== Uncharacterized protein LOC734679 isoform X1 (cnpy2.L), Xenopus laevis ==

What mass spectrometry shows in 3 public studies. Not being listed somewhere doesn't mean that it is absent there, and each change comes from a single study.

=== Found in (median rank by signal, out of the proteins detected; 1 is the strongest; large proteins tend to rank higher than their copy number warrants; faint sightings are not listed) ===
* oocytes  no. 630 of 5100 (1 study)
* animal cap blastomeres  no. 480 of 740 (1 study)

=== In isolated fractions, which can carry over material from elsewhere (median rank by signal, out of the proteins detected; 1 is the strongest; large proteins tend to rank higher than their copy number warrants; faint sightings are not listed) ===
* egg extract, sucrose gradient fraction  no. 250 of 2000 (1 study)